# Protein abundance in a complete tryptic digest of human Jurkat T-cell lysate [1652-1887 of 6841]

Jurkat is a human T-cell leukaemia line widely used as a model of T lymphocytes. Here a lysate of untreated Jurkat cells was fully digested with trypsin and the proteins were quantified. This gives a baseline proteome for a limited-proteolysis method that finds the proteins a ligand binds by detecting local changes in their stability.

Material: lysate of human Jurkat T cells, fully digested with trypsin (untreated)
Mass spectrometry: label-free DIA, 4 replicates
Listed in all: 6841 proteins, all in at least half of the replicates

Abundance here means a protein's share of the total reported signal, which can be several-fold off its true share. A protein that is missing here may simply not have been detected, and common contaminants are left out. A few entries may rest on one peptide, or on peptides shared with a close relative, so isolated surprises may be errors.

TPM1, Tropomyosin alpha-1 chain [P09493] — 70 ppm
CD3E, T-cell surface glycoprotein CD3 epsilon chain [P07766] — 69 ppm
RSRC2, Arginine/serine-rich coiled-coil protein 2 [Q7L4I2] — 69 ppm
RNMT, mRNA cap guanine-N(7) methyltransferase [O43148] — 69 ppm
FHL1, Four and a half LIM domains protein 1 [Q13642] — 69 ppm
PDHB, Pyruvate dehydrogenase E1 component subunit beta, mitochondrial [P11177] — 69 ppm
ACACA, Acetyl-CoA carboxylase 1 [Q13085] — 69 ppm
RPS6KA3, Ribosomal protein S6 kinase alpha-3 [P51812] — 69 ppm
COX6C, Cytochrome c oxidase subunit 6C [P09669] — 69 ppm
ARPC1A, Actin-related protein 2/3 complex subunit 1A [Q92747] — 69 ppm
SDHA, Succinate dehydrogenase [ubiquinone] flavoprotein subunit, mitochondrial [P31040] — 69 ppm
FN3KRP, Ketosamine-3-kinase [Q9HA64] — 69 ppm
CTTN, Src substrate cortactin [Q14247] — 69 ppm
CYB5R3, NADH-cytochrome b5 reductase 3 [P00387] — 69 ppm
RABGGTA, Geranylgeranyl transferase type-2 subunit alpha [Q92696] — 69 ppm
PSIP1, PC4 and SFRS1-interacting protein [O75475] — 69 ppm
HEATR3, HEAT repeat-containing protein 3 [Q7Z4Q2] — 69 ppm
UBAP2L, Ubiquitin-associated protein 2-like [Q14157] — 69 ppm
CHCHD2, Coiled-coil-helix-coiled-coil-helix domain-containing protein 2 [Q9Y6H1] — 69 ppm
LIN7A, Protein lin-7 homolog A [O14910] — 68 ppm
GINS3, DNA replication complex GINS protein PSF3 [Q9BRX5] — 68 ppm
SAR1A, Small COPII coat GTPase SAR1A [Q9NR31] — 68 ppm
CSNK1A1, Casein kinase I isoform alpha [P48729] — 68 ppm
VPS33B, Vacuolar protein sorting-associated protein 33B [Q9H267] — 68 ppm
LNPEP, Leucyl-cystinyl aminopeptidase [Q9UIQ6] — 68 ppm
C12orf71, Uncharacterized protein C12orf71 [A8MTZ7] — 68 ppm
NCKAP1, Nck-associated protein 1 [Q9Y2A7] — 68 ppm
STRN, Striatin [O43815] — 68 ppm
NOP14, Nucleolar protein 14 [P78316] — 68 ppm
ANKRD1, Ankyrin repeat domain-containing protein 1 [Q15327] — 68 ppm
GTF3C5, General transcription factor 3C polypeptide 5 [Q9Y5Q8] — 68 ppm
BCCIP, BRCA2 and CDKN1A-interacting protein [Q9P287] — 68 ppm
SRSF5, Serine/arginine-rich splicing factor 5 [Q13243] — 68 ppm
TLE1, Transducin-like enhancer protein 1 [Q04724] — 68 ppm
SAFB, Scaffold attachment factor B1 [Q15424] — 68 ppm
PITRM1, Presequence protease, mitochondrial [Q5JRX3] — 68 ppm
PUS1, Pseudouridylate synthase 1 homolog [Q9Y606] — 68 ppm
PRDX4, Peroxiredoxin-4 [Q13162] — 67 ppm
AP3B1, AP-3 complex subunit beta-1 [O00203] — 67 ppm
SRPK1, SRSF protein kinase 1 [Q96SB4] — 67 ppm
ALAD, Delta-aminolevulinic acid dehydratase [P13716] — 67 ppm
IST1, IST1 homolog [P53990] — 67 ppm
PSMD10, 26S proteasome non-ATPase regulatory subunit 10 [O75832] — 67 ppm
ATP2B4, Plasma membrane calcium-transporting ATPase 4 [P23634] — 67 ppm
IFI35, Interferon-induced 35 kDa protein [P80217] — 67 ppm
TXLNA, Alpha-taxilin [P40222] — 67 ppm
GBE1, 1,4-alpha-glucan-branching enzyme [Q04446] — 67 ppm
LRBA, Lipopolysaccharide-responsive and beige-like anchor protein [P50851] — 67 ppm
PBK, Lymphokine-activated killer T-cell-originated protein kinase [Q96KB5] — 67 ppm
VASP, Vasodilator-stimulated phosphoprotein [P50552] — 67 ppm
UBTF, Nucleolar transcription factor 1 [P17480] — 67 ppm
NELFE, Negative elongation factor E [P18615] — 67 ppm
TMEM50A, Transmembrane protein 50A [O95807] — 67 ppm
ELP1, Elongator complex protein 1 [O95163] — 67 ppm
ARIH1, E3 ubiquitin-protein ligase ARIH1 [Q9Y4X5] — 66 ppm
PLP2, Proteolipid protein 2 [Q04941] — 66 ppm
FECH, Ferrochelatase, mitochondrial [P22830] — 66 ppm
PFKFB2, 6-phosphofructo-2-kinase/fructose-2,6-bisphosphatase 2 [O60825] — 66 ppm
NCKAP1L, Nck-associated protein 1-like [P55160] — 66 ppm
MDP1, Magnesium-dependent phosphatase 1 [Q86V88] — 66 ppm
RB1, Retinoblastoma-associated protein [P06400] — 66 ppm
C1orf122, Uncharacterized protein C1orf122 [Q6ZSJ8] — 66 ppm
VIPAS39, Spermatogenesis-defective protein 39 homolog [Q9H9C1] — 66 ppm
NAT10, RNA cytidine acetyltransferase [Q9H0A0] — 66 ppm
RRP1B, Ribosomal RNA processing protein 1 homolog B [Q14684] — 66 ppm
AP3D1, AP-3 complex subunit delta-1 [O14617] — 66 ppm
RBX1, E3 ubiquitin-protein ligase RBX1 [P62877] — 66 ppm
RNF114, E3 ubiquitin-protein ligase RNF114 [Q9Y508] — 66 ppm
TPRKB, EKC/KEOPS complex subunit TPRKB [Q9Y3C4] — 66 ppm
SLIRP, SRA stem-loop-interacting RNA-binding protein, mitochondrial [Q9GZT3] — 66 ppm
ATP6V1G1, V-type proton ATPase subunit G 1 [O75348] — 66 ppm
MED30, Mediator of RNA polymerase II transcription subunit 30 [Q96HR3] — 66 ppm
RABEP1, Rab GTPase-binding effector protein 1 [Q15276] — 65 ppm
UFC1, Ubiquitin-fold modifier-conjugating enzyme 1 [Q9Y3C8] — 65 ppm
MBNL1, Muscleblind-like protein 1 [Q9NR56] — 65 ppm
LPXN, Leupaxin [O60711] — 65 ppm
HDAC2, Histone deacetylase 2 [Q92769] — 65 ppm
MVD, Diphosphomevalonate decarboxylase [P53602] — 65 ppm
ACY1, Aminoacylase-1 [Q03154] — 65 ppm
CD2AP, CD2-associated protein [Q9Y5K6] — 65 ppm
MCMBP, Mini-chromosome maintenance complex-binding protein [Q9BTE3] — 65 ppm
GCLM, Glutamate--cysteine ligase regulatory subunit [P48507] — 65 ppm
RAB5B, Ras-related protein Rab-5B [P61020] — 65 ppm
RRP9, U3 small nucleolar RNA-interacting protein 2 [O43818] — 65 ppm
CGGBP1, CGG triplet repeat-binding protein 1 [Q9UFW8] — 65 ppm
PTPN2, Tyrosine-protein phosphatase non-receptor type 2 [P17706] — 65 ppm
CD82, CD82 antigen [P27701] — 65 ppm
PDXDC1, Pyridoxal-dependent decarboxylase domain-containing protein 1 [Q6P996] — 65 ppm
CCNB2, G2/mitotic-specific cyclin-B2 [O95067] — 65 ppm
CPOX, Oxygen-dependent coproporphyrinogen-III oxidase, mitochondrial [P36551] — 65 ppm
VPS28, Vacuolar protein sorting-associated protein 28 homolog [Q9UK41] — 65 ppm
ALDH16A1, Aldehyde dehydrogenase family 16 member A1 [Q8IZ83] — 65 ppm
MOB3A, MOB kinase activator 3A [Q96BX8] — 64 ppm
VWA3B, von Willebrand factor A domain-containing protein 3B [Q502W6] — 64 ppm
LUC7L3, Luc7-like protein 3 [O95232] — 64 ppm
QRICH1, Transcriptional regulator QRICH1 [Q2TAL8] — 64 ppm
PTAR1, Protein prenyltransferase alpha subunit repeat-containing protein 1 [Q7Z6K3] — 64 ppm
EMG1, Ribosomal RNA small subunit methyltransferase NEP1 [Q92979] — 64 ppm
ATP1B3, Sodium/potassium-transporting ATPase subunit beta-3 [P54709] — 64 ppm
UNG, Uracil-DNA glycosylase [P13051] — 64 ppm
SRP19, Signal recognition particle 19 kDa protein [P09132] — 64 ppm
SLK, STE20-like serine/threonine-protein kinase [Q9H2G2] — 64 ppm
PRRC2C, Protein PRRC2C [Q9Y520] — 64 ppm
THRAP3, Thyroid hormone receptor-associated protein 3 [Q9Y2W1] — 64 ppm
EDC3, Enhancer of mRNA-decapping protein 3 [Q96F86] — 64 ppm
METTL3, N(6)-adenosine-methyltransferase catalytic subunit METTL3 [Q86U44] — 64 ppm
ARHGEF7, Rho guanine nucleotide exchange factor 7 [Q14155] — 64 ppm
PSMG3, Proteasome assembly chaperone 3 [Q9BT73] — 64 ppm
VPS36, Vacuolar protein-sorting-associated protein 36 [Q86VN1] — 64 ppm
MRPS23, Small ribosomal subunit protein mS23 [Q9Y3D9] — 64 ppm
GNAO1, Guanine nucleotide-binding protein G(o) subunit alpha [P09471] — 64 ppm
NSD1, Histone-lysine N-methyltransferase, H3 lysine-36 specific [Q96L73] — 64 ppm
ATP6V1H, V-type proton ATPase subunit H [Q9UI12] — 64 ppm
CFDP1, Craniofacial development protein 1 [Q9UEE9] — 64 ppm
PDS5B, Sister chromatid cohesion protein PDS5 homolog B [Q9NTI5] — 64 ppm
MZT1, Mitotic-spindle organizing protein 1 [Q08AG7] — 63 ppm
ARHGEF6, Rho guanine nucleotide exchange factor 6 [Q15052] — 63 ppm
SNW1, SNW domain-containing protein 1 [Q13573] — 63 ppm
CASP3, Caspase-3 [P42574] — 63 ppm
MRPL12, Large ribosomal subunit protein bL12m [P52815] — 63 ppm
MAP4K4, Mitogen-activated protein kinase kinase kinase kinase 4 [O95819] — 63 ppm
DHX30, ATP-dependent RNA helicase DHX30 [Q7L2E3] — 63 ppm
HNRNPH3, Heterogeneous nuclear ribonucleoprotein H3 [P31942] — 63 ppm
STAG1, Cohesin subunit SA-1 [Q8WVM7] — 63 ppm
STAG2, Cohesin subunit SA-2 [Q8N3U4] — 63 ppm
WDR48, WD repeat-containing protein 48 [Q8TAF3] — 63 ppm
DERPC, Decreased expression in renal and prostate cancer protein [P0CG12] — 63 ppm
NUCB2, Nucleobindin-2 [P80303] — 63 ppm
ANKRD45, Ankyrin repeat domain-containing protein 45 [Q5TZF3] — 63 ppm
TOMM40, Mitochondrial import receptor subunit TOM40 homolog [O96008] — 63 ppm
MMS19, MMS19 nucleotide excision repair protein homolog [Q96T76] — 63 ppm
NLE1, Notchless protein homolog 1 [Q9NVX2] — 63 ppm
ILK, Scaffold protein ILK [Q13418] — 63 ppm
GLMN, Glomulin [Q92990] — 62 ppm
RAP2A, Ras-related protein Rap-2a [P10114] — 62 ppm
COMT, Catechol O-methyltransferase [P21964] — 62 ppm
RAB35, Ras-related protein Rab-35 [Q15286] — 62 ppm
PIP4K2B, Phosphatidylinositol 5-phosphate 4-kinase type-2 beta [P78356] — 62 ppm
DCTN4, Dynactin subunit 4 [Q9UJW0] — 62 ppm
EID2, EP300-interacting inhibitor of differentiation 2 [Q8N6I1] — 62 ppm
MAGOH, Protein mago nashi homolog [P61326] — 62 ppm
NTMT1, N-terminal Xaa-Pro-Lys N-methyltransferase 1 [Q9BV86] — 62 ppm
NFYB, Nuclear transcription factor Y subunit beta [P25208] — 62 ppm
OTULIN, Ubiquitin thioesterase otulin [Q96BN8] — 62 ppm
TLE3, Transducin-like enhancer protein 3 [Q04726] — 62 ppm
NRDC, Nardilysin [O43847] — 62 ppm
KPNA2, Importin subunit alpha-1 [P52292] — 62 ppm
ROCK2, Rho-associated protein kinase 2 [O75116] — 62 ppm
GID8, Glucose-induced degradation protein 8 homolog [Q9NWU2] — 62 ppm
SNRNP27, U4/U6.U5 small nuclear ribonucleoprotein 27 kDa protein [Q8WVK2] — 62 ppm
MAPK9, Mitogen-activated protein kinase 9 [P45984] — 62 ppm
STOML2, Stomatin-like protein 2, mitochondrial [Q9UJZ1] — 61 ppm
PHPT1, 14 kDa phosphohistidine phosphatase [Q9NRX4] — 61 ppm
TTN, Titin [Q8WZ42] — 61 ppm
HDAC6, Protein deacetylase HDAC6 [Q9UBN7] — 61 ppm
PTRHD1, Putative peptidyl-tRNA hydrolase PTRHD1 [Q6GMV3] — 61 ppm
KIF2C, Kinesin-like protein KIF2C [Q99661] — 61 ppm
RABIF, Guanine nucleotide exchange factor MSS4 [P47224] — 61 ppm
RANBP9, Ran-binding protein 9 [Q96S59] — 61 ppm
GTF2B, Transcription initiation factor IIB [Q00403] — 61 ppm
TBC1D5, TBC1 domain family member 5 [Q92609] — 61 ppm
MYO1B, Unconventional myosin-Ib [O43795] — 61 ppm
KPNA1, Importin subunit alpha-5 [P52294] — 61 ppm
EXPH5, Exophilin-5 [Q8NEV8] — 61 ppm
ATP5PD, ATP synthase peripheral stalk subunit d, mitochondrial [O75947] — 61 ppm
UNC13D, Protein unc-13 homolog D [Q70J99] — 61 ppm
UAP1, UDP-N-acetylhexosamine pyrophosphorylase [Q16222] — 61 ppm
B2M, Beta-2-microglobulin [P61769] — 61 ppm
ABCF2, ATP-binding cassette sub-family F member 2 [Q9UG63] — 61 ppm
CCDC43, Coiled-coil domain-containing protein 43 [Q96MW1] — 61 ppm
VPS13A, Intermembrane lipid transfer protein VPS13A [Q96RL7] — 60 ppm
DNASE2, Deoxyribonuclease-2-alpha [O00115] — 60 ppm
THUMPD3, tRNA (guanine(6)-N(2))-methyltransferase THUMP3 [Q9BV44] — 60 ppm
ATP6V1D, V-type proton ATPase subunit D [Q9Y5K8] — 60 ppm
YBX3, Y-box-binding protein 3 [P16989] — 60 ppm
CAT, Catalase [P04040] — 60 ppm
PTPN23, Tyrosine-protein phosphatase non-receptor type 23 [Q9H3S7] — 60 ppm
TTC33, Tetratricopeptide repeat protein 33 [Q6PID6] — 60 ppm
DNPH1, 5-hydroxymethyl-dUMP N-hydrolase [O43598] — 60 ppm
ELOF1, Transcription elongation factor 1 homolog [P60002] — 60 ppm
POLD2, DNA polymerase delta subunit 2 [P49005] — 60 ppm
STXBP1, Syntaxin-binding protein 1 [P61764] — 60 ppm
CD38, ADP-ribosyl cyclase/cyclic ADP-ribose hydrolase 1 [P28907] — 60 ppm
NIPSNAP3A, Protein NipSnap homolog 3A [Q9UFN0] — 60 ppm
EML2, Echinoderm microtubule-associated protein-like 2 [O95834] — 60 ppm
PML, Protein PML [P29590] — 60 ppm
HSD17B4, Peroxisomal multifunctional enzyme type 2 [P51659] — 60 ppm
ELOB, Elongin-B [Q15370] — 60 ppm
POLD3, DNA polymerase delta subunit 3 [Q15054] — 60 ppm
APBB1IP, Amyloid beta A4 precursor protein-binding family B member 1-interacting protein [Q7Z5R6] — 59 ppm
SEPTIN5, Septin-5 [Q99719] — 59 ppm
OSTC, Oligosaccharyltransferase complex subunit OSTC [Q9NRP0] — 59 ppm
CRLF3, Cytokine receptor-like factor 3 [Q8IUI8] — 59 ppm
ALKBH4, Alpha-ketoglutarate-dependent dioxygenase alkB homolog 4 [Q9NXW9] — 59 ppm
DDX19A, ATP-dependent RNA helicase DDX19A [Q9NUU7] — 59 ppm
MAPKAPK2, MAP kinase-activated protein kinase 2 [P49137] — 59 ppm
RAE1, mRNA export factor RAE1 [P78406] — 59 ppm
IRF2BP1, Interferon regulatory factor 2-binding protein 1 [Q8IU81] — 59 ppm
KDM3B, Lysine-specific demethylase 3B [Q7LBC6] — 59 ppm
PAPOLA, Poly(A) polymerase alpha [P51003] — 59 ppm
SMNDC1, Survival of motor neuron-related-splicing factor 30 [O75940] — 59 ppm
EIF1AY, Eukaryotic translation initiation factor 1A, Y-chromosomal [O14602] — 59 ppm
NUP54, Nucleoporin p54 [Q7Z3B4] — 59 ppm
REXO2, Oligoribonuclease, mitochondrial [Q9Y3B8] — 59 ppm
PGM2L1, Glucose 1,6-bisphosphate synthase [Q6PCE3] — 59 ppm
TSR2, Pre-rRNA-processing protein TSR2 homolog [Q969E8] — 59 ppm
PEX5, Peroxisomal targeting signal 1 receptor [P50542] — 59 ppm
PTPN1, Tyrosine-protein phosphatase non-receptor type 1 [P18031] — 59 ppm
TSFM, Elongation factor Ts, mitochondrial [P43897] — 59 ppm
SASH3, SAM and SH3 domain-containing protein 3 [O75995] — 59 ppm
AAR2, Protein AAR2 homolog [Q9Y312] — 59 ppm
GNB1L, Guanine nucleotide-binding protein subunit beta-like protein 1 [Q9BYB4] — 59 ppm
FERMT2, Fermitin family homolog 2 [Q96AC1] — 59 ppm
IMPDH1, Inosine-5'-monophosphate dehydrogenase 1 [P20839] — 59 ppm
RPTOR, Regulatory-associated protein of mTOR [Q8N122] — 59 ppm
SDHB, Succinate dehydrogenase [ubiquinone] iron-sulfur subunit, mitochondrial [P21912] — 59 ppm
USP24, Ubiquitin carboxyl-terminal hydrolase 24 [Q9UPU5] — 58 ppm
GSTK1, Glutathione S-transferase kappa 1 [Q9Y2Q3] — 58 ppm
DYNLL2, Dynein light chain 2, cytoplasmic [Q96FJ2] — 58 ppm
UCK2, Uridine-cytidine kinase 2 [Q9BZX2] — 58 ppm
MICAL1, [F-actin]-monooxygenase MICAL1 [Q8TDZ2] — 58 ppm
BCAP31, B-cell receptor-associated protein 31 [P51572] — 58 ppm
DNAJC17, DnaJ homolog subfamily C member 17 [Q9NVM6] — 58 ppm
NOLC1, Nucleolar and coiled-body phosphoprotein 1 [Q14978] — 58 ppm
WBP2, WW domain-binding protein 2 [Q969T9] — 58 ppm
NACC1, Nucleus accumbens-associated protein 1 [Q96RE7] — 58 ppm
UBE2O, (E3-independent) E2 ubiquitin-conjugating enzyme [Q9C0C9] — 58 ppm
CPS1, Carbamoyl-phosphate synthase [ammonia], mitochondrial [P31327] — 58 ppm
NDUFAB1, Acyl carrier protein, mitochondrial [O14561] — 58 ppm
EIF2D, Eukaryotic translation initiation factor 2D [P41214] — 58 ppm
ASCC3, Activating signal cointegrator 1 complex subunit 3 [Q8N3C0] — 58 ppm
SLBP, Histone RNA hairpin-binding protein [Q14493] — 58 ppm
BCAS2, Pre-mRNA-splicing factor SPF27 [O75934] — 58 ppm
PNPT1, Polyribonucleotide nucleotidyltransferase 1, mitochondrial [Q8TCS8] — 58 ppm
RBM33, RNA-binding protein 33 [Q96EV2] — 58 ppm
CPSF2, Cleavage and polyadenylation specificity factor subunit 2 [Q9P2I0] — 58 ppm